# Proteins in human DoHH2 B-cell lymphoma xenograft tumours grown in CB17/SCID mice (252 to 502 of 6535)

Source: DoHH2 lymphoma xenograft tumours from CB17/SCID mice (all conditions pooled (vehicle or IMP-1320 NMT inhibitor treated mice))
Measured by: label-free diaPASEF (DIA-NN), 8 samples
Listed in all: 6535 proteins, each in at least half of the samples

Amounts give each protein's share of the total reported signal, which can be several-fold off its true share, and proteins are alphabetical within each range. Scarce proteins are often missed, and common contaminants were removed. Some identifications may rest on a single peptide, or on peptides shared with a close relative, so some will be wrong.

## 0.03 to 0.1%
AARS1; ACAA2; ACAT1; ACLY; ACO2; ACP1; ACTN4/ACTN1; ACTR3; AK1; AK2.
AKR1A1; AKR1B1; ALDH2; ANP32E; API5; ARPC1B; ARPC2; ARPC5; ASNS; ATP2A1.
BLMH; BPNT1; BUB3; CAMK2D/CAMK2G/CAMK2A/…; CAP1; CAPRIN1; CAPZA1; CARHSP1; CCT5; CDC23.
CDC37; CDK1/CDK2/CDK3; CLTC; COPB2; CRKL; CRYZ; CSK; CSTB; CUTA; DARS1.
DAZAP1; DBNL; DCK; DCTPP1; DDT; DDX21/DDX50; DDX6; DECR1; DHFR; DHX15.
DHX9; DLAT; DLST; DNAJC8; DPYSL2/DPYSL3; EIF1/EIF1B; EIF3B; EIF6; ELAVL1; ELOB.
ENO3; ERH; ETFA; ETFB; EWSR1; FAM107B; FASN; FDPS; FEN1; FKBP3.
FUBP1; FUS; G3BP1; GANAB; GARS1; GART; GLO1; GLOD4; GLUD1; GMFB/GMFG.
GMFG; GMPS; GPD1; GSTO1; H1-4/H1-3/H1-2; H1-5; HADH; HAT1; HCLS1; HDAC1/HDAC2.
HDGF; HMGB3; HNRNPAB; HNRNPDL; HNRNPH3; HNRNPUL2; HSPA4; HSPH1; IARS1; IFI16/PYHIN1.
ILF2; IMPDH2; KARS1; KHDRBS1; LASP1; LSM3; LTA4H; LYPLA1; MAPRE1; MAT2A.
MAT2B; MATR3; MCM2; MCM3; MCM4; MCM5; MCM6; MCM7; MIF; MRC2.
MRPL12; MYH1; MYH4; MYH7; MYH9/MYH11; MYL12B/MYL12A; MYL9/MYL12B/MYL12A; MZB1; NOP58; OGDH/OGDHL.
OLA1; OXCT1; P4HB; PABPC4/PABPC1; PABPN1; PAFAH1B2; PAFAH1B3; PCBP1; PCBP2; PDCD5.
PDHA1; PDHB; PDIA4; PDIA6; PFAS; PFKL/PFKP; PGLS; PGM1; PNP; PPIB.
PPP1CA/PPP1CB/PPP1CC; PPP2CB/PPP2CA; PRDX4; PRKCSH; PRKDC; PRMT1; PRMT5; PSMA2; PSMA4; PSMA6.
PSMB1; PSMB2; PSMB3; PSMB4; PSMB6; PSMB7; PSMC1; PSMC2; PSMC3; PSMD11.
PSME1; PTBP1; PYGB/PYGM/PYGL; RAB11B/RAB11A; RAB7A; RAC1; RAC2/RAC1/RAC3; RAD23B; RALY; RANBP1.
RAP1A/RAP1B; RBBP4; RBM8A; RBMXL1/RBMX; RECQL; RHOA/RHOC; RNH1; RPA1; RPL10; RPL18A.
RPL23; RPL24; RPL28; RPL32; RPL35A; RPL37A; RPL5; RPL8; RPL9; RPS11.
RPS17; RPS20; RPS23; RPS26; RPS5; RUVBL1; RUVBL2; SARS1; SEPTIN2; SEPTIN6/SEPTIN11.
SEPTIN7; SERBP1; SERPINB1; SF3A1; SF3B3; SND1; SNRPA1; SNRPD2; SNRPD3; SNRPE.
SRM; SRP14; SRP9; SRSF1; SRSF3; SRSF7/SRSF3; SSB; ST13; STX7; SWAP70.
TARS1; TBCA; TBCB; TCEA1; TPD52; TPT1; TRIM28; TSN; TUBB6; TYMS.
UBE2L3; UBE2N/UBE2NL; UBE2V2/UBE2V1; UFM1; UGP2; USP14; USP5; WARS1; YARS1; YWHAH.
ZNF207.